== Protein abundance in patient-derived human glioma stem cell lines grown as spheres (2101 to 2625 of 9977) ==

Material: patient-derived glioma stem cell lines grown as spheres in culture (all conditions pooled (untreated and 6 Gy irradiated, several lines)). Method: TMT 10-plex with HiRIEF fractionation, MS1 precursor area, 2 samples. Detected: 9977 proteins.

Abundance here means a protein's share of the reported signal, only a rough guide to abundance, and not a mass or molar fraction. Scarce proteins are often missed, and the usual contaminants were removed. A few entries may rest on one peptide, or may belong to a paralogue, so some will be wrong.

Gene name,Protein name,Abundance (ppm)
KIF5A,Kinesin heavy chain isoform 5A,88
TIMM21,Mitochondrial import inner membrane translocase subunit Tim21,88
DCTPP1,dCTP pyrophosphatase 1,88
TSNAX,Translin-associated protein X,88
CKMT1A,"Creatine kinase U-type, mitochondrial",88
GLS,"Glutaminase kidney isoform, mitochondrial",88
LDLR,Low-density lipoprotein receptor,88
BAIAP2,BAR/IMD domain-containing adapter protein 2,88
SMS,Spermine synthase,88
SKIC2,Superkiller complex protein 2,88
CENPF,Centromere protein F,87
ESPL1,Separin,87
LPCAT3,Lysophospholipid acyltransferase 5,87
CNOT2,CCR4-NOT transcription complex subunit 2,87
ST3GAL6,"Type 2 lactosamine alpha-2,3-sialyltransferase",87
DHPS,Deoxyhypusine synthase,87
MRPL46,Large ribosomal subunit protein mL46,87
ST13,Hsc70-interacting protein,87
AP3M1,AP-3 complex subunit mu-1,87
BRD3,Bromodomain-containing protein 3,87
MRPS18B,Small ribosomal subunit protein mS40,87
PTK7,Inactive tyrosine-protein kinase 7,87
SLC25A10,Mitochondrial dicarboxylate carrier,87
RELA,Transcription factor p65,87
PHAX,Phosphorylated adapter RNA export protein,87
RPRD1A,Regulation of nuclear pre-mRNA domain-containing protein 1A,87
ARIH1,E3 ubiquitin-protein ligase ARIH1,87
ATF7IP,Activating transcription factor 7-interacting protein 1,87
SPART,Spartin,87
BIN1,Myc box-dependent-interacting protein 1,87
PPM1B,Protein phosphatase 1B,87
ARF6,ADP-ribosylation factor 6,87
VWA8,von Willebrand factor A domain-containing protein 8,87
PUS10,tRNA pseudouridine synthase Pus10,87
VCAN,Versican core protein,87
DOCK1,Dedicator of cytokinesis protein 1,87
GET4,Golgi to ER traffic protein 4 homolog,87
TPP1,Tripeptidyl-peptidase 1,87
MTHFD2,"Bifunctional methylenetetrahydrofolate dehydrogenase/cyclohydrolase, mitochondrial",87
SACS,Sacsin,87
MRPL37,Large ribosomal subunit protein mL37,87
RALA,Ras-related protein Ral-A,87
UROD,Uroporphyrinogen decarboxylase,86
SLC5A6,Sodium-dependent multivitamin transporter,86
TSPAN4,Tetraspanin-4,86
H2BC1,Histone H2B type 1-A,86
CPSF1,Cleavage and polyadenylation specificity factor subunit 1,86
PPP6R3,Serine/threonine-protein phosphatase 6 regulatory subunit 3,86
DHX57,Putative ATP-dependent RNA helicase DHX57,86
ESF1,ESF1 homolog,86
RRM2,Ribonucleoside-diphosphate reductase subunit M2,86
WDFY1,WD repeat and FYVE domain-containing protein 1,86
MOCS2,Molybdopterin synthase sulfur carrier subunit,86
PPAT,Amidophosphoribosyltransferase,85
IVD,"Isovaleryl-CoA dehydrogenase, mitochondrial",85
SNX27,Sorting nexin-27,85
PPP1R8,Nuclear inhibitor of protein phosphatase 1,85
NDUFA2,NADH dehydrogenase [ubiquinone] 1 alpha subcomplex subunit 2,85
NSA2,Ribosome biogenesis protein NSA2 homolog,85
MORF4L1,Mortality factor 4-like protein 1,85
TUBGCP3,Gamma-tubulin complex component 3,85
KCTD12,BTB/POZ domain-containing protein KCTD12,85
AARSD1,Alanyl-tRNA editing protein Aarsd1,85
PUM3,Pumilio homolog 3,85
FIP1L1,Pre-mRNA 3'-end-processing factor FIP1,85
UQCRQ,Cytochrome b-c1 complex subunit 8,85
ATL1,Atlastin-1,85
PNMA2,Paraneoplastic antigen Ma2,85
MAD2L1,Mitotic spindle assembly checkpoint protein MAD2A,85
U2AF1L5,Splicing factor U2AF 35 kDa subunit-like protein,85
ITGA3,Integrin alpha-3,85
RGL1,Ral guanine nucleotide dissociation stimulator-like 1,85
TTLL12,Tubulin--tyrosine ligase-like protein 12,85
KTN1,Kinectin,85
MAN1A1,"Mannosyl-oligosaccharide 1,2-alpha-mannosidase IA",85
LMO7,LIM domain only protein 7,85
WDR36,WD repeat-containing protein 36,85
ARHGAP23,Rho GTPase-activating protein 23,85
GPRIN1,G protein-regulated inducer of neurite outgrowth 1,85
ITPRID2,Protein ITPRID2,85
MAVS,Mitochondrial antiviral-signaling protein,85
SLIT1,Slit homolog 1 protein,85
STUB1,E3 ubiquitin-protein ligase CHIP,85
DHCR24,Delta(24)-sterol reductase,85
UBFD1,Ubiquitin domain-containing protein UBFD1,85
AP1B1,AP-1 complex subunit beta-1,85
TACC3,Transforming acidic coiled-coil-containing protein 3,85
THOC1,THO complex subunit 1,84
C8orf33,UPF0488 protein C8orf33,84
NDRG3,Protein NDRG3,84
RNF34,E3 ubiquitin-protein ligase RNF34,84
ELAC2,Zinc phosphodiesterase ELAC protein 2,84
SUN2,SUN domain-containing protein 2,84
ARMC10,Armadillo repeat-containing protein 10,84
TIAM1,Rho guanine nucleotide exchange factor TIAM1,84
RAD51C,DNA repair protein RAD51 homolog 3,84
NUP54,Nucleoporin p54,84
SECISBP2,Selenocysteine insertion sequence-binding protein 2,84
DOCK7,Dedicator of cytokinesis protein 7,84
EDIL3,EGF-like repeat and discoidin I-like domain-containing protein 3,84
DHRS7,Dehydrogenase/reductase SDR family member 7,84
CPOX,"Oxygen-dependent coproporphyrinogen-III oxidase, mitochondrial",84
MRPL16,Large ribosomal subunit protein uL16m,84
CAPS,Calcyphosin,83
SOX11,Transcription factor SOX-11,83
DHX38,Pre-mRNA-splicing factor ATP-dependent RNA helicase PRP16,83
CAMSAP1,Calmodulin-regulated spectrin-associated protein 1,83
FYCO1,FYVE and coiled-coil domain-containing protein 1,83
BDH2,Dehydrogenase/reductase SDR family member 6,83
STK39,STE20/SPS1-related proline-alanine-rich protein kinase,83
NUP43,Nucleoporin Nup43,83
TCAF1,TRPM8 channel-associated factor 1,83
TMEM201,Transmembrane protein 201,83
PDCL3,Phosducin-like protein 3,83
SCAMP1,Secretory carrier-associated membrane protein 1,83
NT5DC2,5'-nucleotidase domain-containing protein 2,83
GOLGA2,Golgin subfamily A member 2,83
BAG5,BAG family molecular chaperone regulator 5,83
HNRNPH2,Heterogeneous nuclear ribonucleoprotein H2,83
AFG1L,AFG1-like ATPase,83
JAKMIP1,Janus kinase and microtubule-interacting protein 1,83
DIS3L2,DIS3-like exonuclease 2,82
EXOSC6,Exosome complex component MTR3,82
NDUFA6,NADH dehydrogenase [ubiquinone] 1 alpha subcomplex subunit 6,82
DPM1,Dolichol-phosphate mannosyltransferase subunit 1,82
RTF1,RNA polymerase-associated protein RTF1 homolog,82
GFUS,GDP-L-fucose synthase,82
KDM1A,Lysine-specific histone demethylase 1A,82
TTYH3,Protein tweety homolog 3,82
NCAPG,Condensin complex subunit 3,82
IFT74,Intraflagellar transport protein 74 homolog,82
GPHN,Gephyrin,82
CDK4,Cyclin-dependent kinase 4,82
FECH,"Ferrochelatase, mitochondrial",82
MAOB,Amine oxidase [flavin-containing] B,82
ATXN2,Ataxin-2,82
MYG1,MYG1 exonuclease,82
BICD2,Protein bicaudal D homolog 2,82
CD2AP,CD2-associated protein,82
KDM3B,Lysine-specific demethylase 3B,82
SOAT1,Sterol O-acyltransferase 1,82
ARL2,ADP-ribosylation factor-like protein 2,82
GIPC1,PDZ domain-containing protein GIPC1,82
DDX27,Probable ATP-dependent RNA helicase DDX27,82
PAF1,RNA polymerase II-associated factor 1 homolog,82
WNK3,Serine/threonine-protein kinase WNK3,82
COL1A1,Collagen alpha-1(I) chain,81
NEK6,Serine/threonine-protein kinase Nek6,81
BAG3,BAG family molecular chaperone regulator 3,81
VPS50,Syndetin,81
EHD4,EH domain-containing protein 4,81
C11orf54,Ester hydrolase C11orf54,81
CWC15,Spliceosome-associated protein CWC15 homolog,81
FSAF1,40S small subunit processome assembly factor 1,81
TIMM13,Mitochondrial import inner membrane translocase subunit Tim13,81
MAT1A,S-adenosylmethionine synthase isoform type-1,81
ECSIT,"Evolutionarily conserved signaling intermediate in Toll pathway, mitochondrial",81
DPP9,Dipeptidyl peptidase 9,81
NUP85,Nuclear pore complex protein Nup85,81
RACGAP1,Rac GTPase-activating protein 1,81
MT3,Metallothionein-3,81
RING1,E3 ubiquitin-protein ligase RING1,81
PTPN12,Tyrosine-protein phosphatase non-receptor type 12,81
APRT,Adenine phosphoribosyltransferase,81
POLR2H,"DNA-directed RNA polymerases I, II, and III subunit RPABC3",81
NME4,"Nucleoside diphosphate kinase, mitochondrial",81
RPRD2,Regulation of nuclear pre-mRNA domain-containing protein 2,81
HSPBP1,Hsp70-binding protein 1,81
SNX18,Sorting nexin-18,81
MACF1,"Microtubule-actin cross-linking factor 1, isoforms 1/2/3/4/5",81
FAHD2A,"Oxaloacetate tautomerase FAHD2A, mitochondrial",81
CDKN2C,Cyclin-dependent kinase 4 inhibitor C,80
SUCO,SUN domain-containing ossification factor,80
ARFGAP2,ADP-ribosylation factor GTPase-activating protein 2,80
KIF21A,Kinesin-like protein KIF21A,80
CCDC137,Coiled-coil domain-containing protein 137,80
EIF2AK4,eIF-2-alpha kinase GCN2,80
PEX19,Peroxisomal biogenesis factor 19,80
ZFP91,E3 ubiquitin-protein ligase ZFP91,80
ISYNA1,Inositol-3-phosphate synthase 1,80
OGFR,Opioid growth factor receptor,80
RBM28,RNA-binding protein 28,80
RFC1,Replication factor C subunit 1,80
ALDH16A1,Aldehyde dehydrogenase family 16 member A1,80
SSR3,Translocon-associated protein subunit gamma,80
GLRX5,"Glutaredoxin-related protein 5, mitochondrial",80
TPPP3,Tubulin polymerization-promoting protein family member 3,80
TBL1XR1,F-box-like/WD repeat-containing protein TBL1XR1,79
MRPS23,Small ribosomal subunit protein mS23,79
VPS37B,Vacuolar protein sorting-associated protein 37B,79
EIF2D,Eukaryotic translation initiation factor 2D,79
ZNF706,Zinc finger protein 706,79
GTF3C5,General transcription factor 3C polypeptide 5,79
BOP1,Ribosome biogenesis protein BOP1,79
CPSF3,Cleavage and polyadenylation specificity factor subunit 3,79
MGST3,"Glutathione S-transferase 3, mitochondrial",79
FAM98A,Protein FAM98A,79
PDZD8,PDZ domain-containing protein 8,79
AMPD2,AMP deaminase 2,79
FAM50A,Protein FAM50A,79
POGLUT2,Protein O-glucosyltransferase 2,79
FBXW7,F-box/WD repeat-containing protein 7,79
RAB3GAP1,Rab3 GTPase-activating protein catalytic subunit,79
NBEA,Neurobeachin,79
BRD8,Bromodomain-containing protein 8,79
MYO6,Unconventional myosin-VI,79
MRPS34,Small ribosomal subunit protein mS34,78
RDH14,Retinol dehydrogenase 14,78
DCTN5,Dynactin subunit 5,78
KYAT3,Kynurenine--oxoglutarate transaminase 3,78
TACO1,Translational activator of cytochrome c oxidase 1,78
SETD2,Histone-lysine N-methyltransferase SETD2,78
NCOA6,Nuclear receptor coactivator 6,78
MYO1C,Unconventional myosin-Ic,78
TAOK1,Serine/threonine-protein kinase TAO1,78
PEPD,Xaa-Pro dipeptidase,78
PARP2,Poly [ADP-ribose] polymerase 2,78
ARL5B,ADP-ribosylation factor-like protein 5B,78
UNK,RING finger protein unkempt homolog,78
MCFD2,Multiple coagulation factor deficiency protein 2,78
POLD1,DNA polymerase delta catalytic subunit,78
SDR39U1,Epimerase family protein SDR39U1,78
EMG1,Ribosomal RNA small subunit methyltransferase NEP1,78
PRPF3,U4/U6 small nuclear ribonucleoprotein Prp3,78
METTL14,N(6)-adenosine-methyltransferase non-catalytic subunit METTL14,78
MRPS27,Small ribosomal subunit protein mS27,78
SPG7,Mitochondrial inner membrane m-AAA protease component paraplegin,78
WDR44,WD repeat-containing protein 44,78
TBC1D4,TBC1 domain family member 4,78
MBOAT7,Membrane-bound acylglycerophosphatidylinositol O-acyltransferase MBOAT7,78
DCTN3,Dynactin subunit 3,78
ABHD10,"Palmitoyl-protein thioesterase ABHD10, mitochondrial",78
MYO1B,Unconventional myosin-Ib,77
ASCC3,Activating signal cointegrator 1 complex subunit 3,77
DNPEP,Aspartyl aminopeptidase,77
PCDH17,Protocadherin-17,77
PIKFYVE,1-phosphatidylinositol 3-phosphate 5-kinase,77
TUBG1,Tubulin gamma-1 chain,77
RCOR2,REST corepressor 2,77
FAF1,FAS-associated factor 1,77
KIF13B,Kinesin-like protein KIF13B,77
DDX24,ATP-dependent RNA helicase DDX24,77
WASHC5,WASH complex subunit 5,77
CDC42EP4,Cdc42 effector protein 4,77
MLH1,DNA mismatch repair protein Mlh1,77
RBBP7,Histone-binding protein RBBP7,77
MRPS12,Small ribosomal subunit protein uS12m,77
MTSS2,Protein MTSS 2,77
PPME1,Protein phosphatase methylesterase 1,77
GAR1,H/ACA ribonucleoprotein complex subunit 1,77
GYPC,Glycophorin-C,77
MDC1,Mediator of DNA damage checkpoint protein 1,77
SDCCAG8,Serologically defined colon cancer antigen 8,77
FAM114A1,Protein NOXP20,77
DHFR,Dihydrofolate reductase,77
VPS39,Vam6/Vps39-like protein,77
CHLSN,Protein cholesin,77
CPT2,"Carnitine O-palmitoyltransferase 2, mitochondrial",77
MRPL47,Large ribosomal subunit protein uL29m,77
EBP,"3-beta-hydroxysteroid-Delta(8),Delta(7)-isomerase",77
SDC3,Syndecan-3,77
LYST,Lysosomal-trafficking regulator,77
AMOT,Angiomotin,76
ARPC1A,Actin-related protein 2/3 complex subunit 1A,76
GNE,Bifunctional UDP-N-acetylglucosamine 2-epimerase/N-acetylmannosamine kinase,76
MRRF,"Ribosome-recycling factor, mitochondrial",76
CCDC134,Coiled-coil domain-containing protein 134,76
IFIT5,Interferon-induced protein with tetratricopeptide repeats 5,76
TMEM263,Transmembrane protein 263,76
AKT1,RAC-alpha serine/threonine-protein kinase,76
DPYD,Dihydropyrimidine dehydrogenase [NADP(+)],76
KCNN4,Intermediate conductance calcium-activated potassium channel protein 4,76
AFF4,AF4/FMR2 family member 4,76
NIPBL,Nipped-B-like protein,76
ZMYM3,Zinc finger MYM-type protein 3,76
CHAMP1,Chromosome alignment-maintaining phosphoprotein 1,76
RBP1,Retinol-binding protein 1,76
CAMKV,CaM kinase-like vesicle-associated protein,76
ATG3,Ubiquitin-like-conjugating enzyme ATG3,76
NDUFC2,NADH dehydrogenase [ubiquinone] 1 subunit C2,76
CD109,CD109 antigen,76
PIK3C3,Phosphatidylinositol 3-kinase catalytic subunit type 3,76
EEFSEC,Selenocysteine-specific elongation factor,76
RNF2,E3 ubiquitin-protein ligase RING2,76
RAD21,Double-strand-break repair protein rad21 homolog,76
RIDA,2-iminobutanoate/2-iminopropanoate deaminase,76
YME1L1,ATP-dependent zinc metalloprotease YME1L1,76
SUN1,SUN domain-containing protein 1,75
ZC3H7A,Zinc finger CCCH domain-containing protein 7A,75
ZPR1,Zinc finger protein ZPR1,75
BTAF1,TATA-binding protein-associated factor 172,75
ASH2L,Set1/Ash2 histone methyltransferase complex subunit ASH2,75
TTC28,Tetratricopeptide repeat protein 28,75
SLC27A1,Long-chain fatty acid transport protein 1,75
RBM12B,RNA-binding protein 12B,75
DGCR2,Integral membrane protein DGCR2/IDD,75
NIPSNAP2,Protein NipSnap homolog 2,75
WDR12,Ribosome biogenesis protein WDR12,75
HDGFL3,Hepatoma-derived growth factor-related protein 3,75
VPS36,Vacuolar protein-sorting-associated protein 36,75
FAM107B,Protein FAM107B,75
IDH3B,"Isocitrate dehydrogenase [NAD] subunit beta, mitochondrial",75
GUSB,Beta-glucuronidase,75
UBE4A,Ubiquitin conjugation factor E4 A,75
PLK1,Serine/threonine-protein kinase PLK1,75
DDX10,Probable ATP-dependent RNA helicase DDX10,75
GTF2E2,Transcription initiation factor IIE subunit beta,75
VMP1,Vacuole membrane protein 1,75
TPM2,Tropomyosin beta chain,75
UBR5,E3 ubiquitin-protein ligase UBR5,75
BOD1L1,Biorientation of chromosomes in cell division protein 1-like 1,75
PELP1,"Proline-, glutamic acid- and leucine-rich protein 1",75
STX5,Syntaxin-5,74
PTRH2,"Peptidyl-tRNA hydrolase 2, mitochondrial",74
NIBAN1,Protein Niban 1,74
CHMP4A,Charged multivesicular body protein 4a,74
PRKCE,Protein kinase C epsilon type,74
GCLM,Glutamate--cysteine ligase regulatory subunit,74
SIN3A,Paired amphipathic helix protein Sin3a,74
CORO2B,Coronin-2B,74
RFTN2,Raftlin-2,74
MYL12A,Myosin regulatory light chain 12A,74
TPMT,Thiopurine S-methyltransferase,74
LARP7,La-related protein 7,74
COX6A1,"Cytochrome c oxidase subunit 6A1, mitochondrial",74
BICD1,Protein bicaudal D homolog 1,74
HSD17B2,17-beta-hydroxysteroid dehydrogenase type 2,74
TNKS,Poly [ADP-ribose] polymerase tankyrase-1,74
SEC23IP,SEC23-interacting protein,74
PDIA5,Protein disulfide-isomerase A5,74
HM13,Signal peptide peptidase,74
DNAJB4,DnaJ homolog subfamily B member 4,74
INTS1,Integrator complex subunit 1,74
CNOT3,CCR4-NOT transcription complex subunit 3,74
ANLN,Anillin,74
NDUFB3,NADH dehydrogenase [ubiquinone] 1 beta subcomplex subunit 3,74
ERO1A,ERO1-like protein alpha,74
ACOT9,"Acyl-coenzyme A thioesterase 9, mitochondrial",74
YTHDC1,YTH domain-containing protein 1,74
PLXNB2,Plexin-B2,74
DENND1A,DENN domain-containing protein 1A,74
MMAB,Corrinoid adenosyltransferase MMAB,73
KIF3A,Kinesin-like protein KIF3A,73
TBCE,Tubulin-specific chaperone E,73
APIP,Methylthioribulose-1-phosphate dehydratase,73
YAP1,Transcriptional coactivator YAP1,73
LLGL1,Lethal(2) giant larvae protein homolog 1,73
DDX56,Probable ATP-dependent RNA helicase DDX56,73
SVIL,Supervillin,73
VSNL1,Visinin-like protein 1,73
XPC,DNA repair protein complementing XP-C cells,73
HYPK,Huntingtin-interacting protein K,73
SBNO2,Protein strawberry notch homolog 2,73
S100A4,Protein S100-A4,73
ABI1,Abl interactor 1,73
NUDCD2,NudC domain-containing protein 2,73
EML3,Echinoderm microtubule-associated protein-like 3,73
HEBP1,Heme-binding protein 1,72
BAG1,BAG family molecular chaperone regulator 1,72
MMS22L,Protein MMS22-like,72
CBX1,Chromobox protein homolog 1,72
EPS8,Epidermal growth factor receptor kinase substrate 8,72
LAMP2,Lysosome-associated membrane glycoprotein 2,72
PTPRA,Receptor-type tyrosine-protein phosphatase alpha,72
UBA3,NEDD8-activating enzyme E1 catalytic subunit,72
SEC11A,Signal peptidase complex catalytic subunit SEC11A,72
MEN1,Menin,72
BRAP,BRCA1-associated protein,72
AAAS,Aladin,72
LIMS1,LIM and senescent cell antigen-like-containing domain protein 1,72
COPS7A,COP9 signalosome complex subunit 7a,72
LIN37,Protein lin-37 homolog,72
CSTF1,Cleavage stimulation factor subunit 1,72
APPL1,DCC-interacting protein 13-alpha,72
FAT1,Protocadherin Fat 1,72
WNK1,Serine/threonine-protein kinase WNK1,72
SPRY4,Protein sprouty homolog 4,72
UAP1,UDP-N-acetylhexosamine pyrophosphorylase,72
ARFGAP3,ADP-ribosylation factor GTPase-activating protein 3,72
KDM3A,Lysine-specific demethylase 3A,72
ALDOB,Fructose-bisphosphate aldolase B,72
RFC5,Replication factor C subunit 5,72
ANKRD17,Ankyrin repeat domain-containing protein 17,72
CDK5RAP3,CDK5 regulatory subunit-associated protein 3,72
TIMM50,Mitochondrial import inner membrane translocase subunit TIM50,72
C4B,Complement C4-B,72
IKBIP,Inhibitor of nuclear factor kappa-B kinase-interacting protein,72
RBMXL1,"RNA binding motif protein, X-linked-like-1",71
KPNA6,Importin subunit alpha-7,71
SATB2,DNA-binding protein SATB2,71
TP53I3,Quinone oxidoreductase PIG3,71
SQSTM1,Sequestosome-1,71
ILK,Scaffold protein ILK,71
ARL8A,ADP-ribosylation factor-like protein 8A,71
EMC1,ER membrane protein complex subunit 1,71
VAMP2,Vesicle-associated membrane protein 2,71
CYB5R1,NADH-cytochrome b5 reductase 1,71
SPAG5,Sperm-associated antigen 5,71
TGM2,Protein-glutamine gamma-glutamyltransferase 2,71
MRPL3,Large ribosomal subunit protein uL3m,71
OSBPL8,Oxysterol-binding protein-related protein 8,71
PMM2,Phosphomannomutase 2,71
KDM6B,Lysine-specific demethylase 6B,71
TRIM23,E3 ubiquitin-protein ligase TRIM23,71
FXR1,RNA-binding protein FXR1,71
TNS3,Tensin-3,71
STRN,Striatin,71
PYCR2,Pyrroline-5-carboxylate reductase 2,71
UBE2H,Ubiquitin-conjugating enzyme E2 H,71
GAS2L1,GAS2-like protein 1,71
PDE4B,"3',5'-cyclic-AMP phosphodiesterase 4B",71
SPECC1,Cytospin-B,71
PDCD11,Protein RRP5 homolog,71
MECR,"Enoyl-[acyl-carrier-protein] reductase, mitochondrial",71
NIN,Ninein,71
ALDH1L1,Cytosolic 10-formyltetrahydrofolate dehydrogenase,71
GPX8,Probable glutathione peroxidase 8,71
KDM4B,Lysine-specific demethylase 4B,71
ATL2,Atlastin-2,71
PLAT,Tissue-type plasminogen activator,71
CEP250,Centrosome-associated protein CEP250,71
RILPL2,RILP-like protein 2,71
SLC25A24,Mitochondrial adenyl nucleotide antiporter SLC25A24,71
ISOC2,Isochorismatase domain-containing protein 2,71
RBL1,Retinoblastoma-like protein 1,71
SEMA4B,Semaphorin-4B,71
CCDC25,Coiled-coil domain-containing protein 25,71
ZC3H18,Zinc finger CCCH domain-containing protein 18,71
GLIPR2,Golgi-associated plant pathogenesis-related protein 1,70
EXOC2,Exocyst complex component 2,70
KIF11,Kinesin-like protein KIF11,70
YTHDC2,3'-5' RNA helicase YTHDC2,70
THOC3,THO complex subunit 3,70
AP3S1,AP-3 complex subunit sigma-1,70
ANAPC1,Anaphase-promoting complex subunit 1,70
NDUFB7,NADH dehydrogenase [ubiquinone] 1 beta subcomplex subunit 7,70
COPS8,COP9 signalosome complex subunit 8,70
LZTS2,Leucine zipper putative tumor suppressor 2,70
WDHD1,WD repeat and HMG-box DNA-binding protein 1,70
EMILIN1,EMILIN-1,70
CCDC12,Coiled-coil domain-containing protein 12,70
RUFY2,RUN and FYVE domain-containing protein 2,70
GLTP,Glycolipid transfer protein,70
C17orf75,Protein Njmu-R1,70
CARM1,Histone-arginine methyltransferase CARM1,70
NADK2,"NAD kinase 2, mitochondrial",70
ELOVL5,Very long chain fatty acid elongase 5,70
NOC3L,Nucleolar complex protein 3 homolog,70
KAT8,Histone acetyltransferase KAT8,70
NGFR,Tumor necrosis factor receptor superfamily member 16,69
KNOP1,Lysine-rich nucleolar protein 1,69
CCDC43,Coiled-coil domain-containing protein 43,69
RBCK1,RanBP-type and C3HC4-type zinc finger-containing protein 1,69
AIMP2,Aminoacyl tRNA synthase complex-interacting multifunctional protein 2,69
CREB1,Cyclic AMP-responsive element-binding protein 1,69
TBC1D10B,TBC1 domain family member 10B,69
HEATR3,HEAT repeat-containing protein 3,69
FAM114A2,Protein FAM114A2,69
CAMSAP2,Calmodulin-regulated spectrin-associated protein 2,69
NDUFA10,"NADH dehydrogenase [ubiquinone] 1 alpha subcomplex subunit 10, mitochondrial",69
GSTM2,Glutathione S-transferase Mu 2,69
IYD,Iodotyrosine deiodinase 1,69
LSM4,U6 snRNA-associated Sm-like protein LSm4,69
GDAP1,Ganglioside-induced differentiation-associated protein 1,69
VPS52,Vacuolar protein sorting-associated protein 52 homolog,69
PCDHGB7,Protocadherin gamma-B7,69
ATRX,Transcriptional regulator ATRX,69
PELI1,E3 ubiquitin-protein ligase pellino homolog 1,69
CEBPZ,CCAAT/enhancer-binding protein zeta,69
SORT1,Sortilin,69
TRMT112,Multifunctional methyltransferase subunit TRM112-like protein,68
CD276,CD276 antigen,68
CC2D1A,Coiled-coil and C2 domain-containing protein 1A,68
HOOK3,Protein Hook homolog 3,68
PELO,Protein pelota homolog,68
ITPR2,"Inositol 1,4,5-trisphosphate-gated calcium channel ITPR2",68
RABGAP1,Rab GTPase-activating protein 1,68
ZNF827,Zinc finger protein 827,68
MRPL41,Large ribosomal subunit protein mL41,68
KIF20A,Kinesin-like protein KIF20A,68
NPC1,NPC intracellular cholesterol transporter 1,68
DHRSX,Polyprenol dehydrogenase,68
OAS3,2'-5'-oligoadenylate synthase 3,68
ARMT1,Damage-control phosphatase ARMT1,68
TMCC1,Transmembrane and coiled-coil domains protein 1,68
WBP2,WW domain-binding protein 2,68
EML1,Echinoderm microtubule-associated protein-like 1,68
YY1,Transcriptional repressor protein YY1,68
NDUFV1,"NADH dehydrogenase [ubiquinone] flavoprotein 1, mitochondrial",68
MORC2,ATPase MORC2,68
TBC1D15,TBC1 domain family member 15,68
ARHGAP12,Rho GTPase-activating protein 12,68
LUM,Lumican,68
RIPOR2,Rho family-interacting cell polarization regulator 2,68
PGRMC2,Membrane-associated progesterone receptor component 2,68
SGO2,Shugoshin 2,68
HBS1L,HBS1-like protein,68
PRPSAP1,Phosphoribosyl pyrophosphate synthase-associated protein 1,68
PHF2,Lysine-specific demethylase PHF2,68
HEBP2,Heme-binding protein 2,68
ALDH4A1,"Delta-1-pyrroline-5-carboxylate dehydrogenase, mitochondrial",68
CYBC1,Cytochrome b-245 chaperone 1,68
ACBD3,Golgi resident protein GCP60,68
RBM15,RNA-binding protein 15,68
IDH3G,"Isocitrate dehydrogenase [NAD] subunit gamma, mitochondrial",68
BIRC6,Dual E2 ubiquitin-conjugating enzyme/E3 ubiquitin-protein ligase BIRC6,68
VMA22,Vacuolar ATPase assembly protein VMA22,68
SARS2,"Serine--tRNA ligase, mitochondrial",67
ATP6AP2,Renin receptor,67
VLDLR,Very low-density lipoprotein receptor,67
MCTS1,Malignant T-cell-amplified sequence 1,67
SACM1L,Phosphatidylinositol-3-phosphatase SAC1,67
SAP30BP,SAP30-binding protein,67
MRPL44,Large ribosomal subunit protein mL44,67
ARAP1,"Arf-GAP with Rho-GAP domain, ANK repeat and PH domain-containing protein 1",67
KLC2,Kinesin light chain 2,67
PURB,Transcriptional regulator protein Pur-beta,67
TBCEL,Tubulin-specific chaperone cofactor E-like protein,67
CHD9,Chromodomain-helicase-DNA-binding protein 9,67
SNAP29,Synaptosomal-associated protein 29,67
USP9X,Ubiquitin carboxyl-terminal hydrolase 9X,67
ITGA1,Integrin alpha-1,67
AGRN,Agrin,67
LYPLA1,Acyl-protein thioesterase 1,67
CDK2,Cyclin-dependent kinase 2,67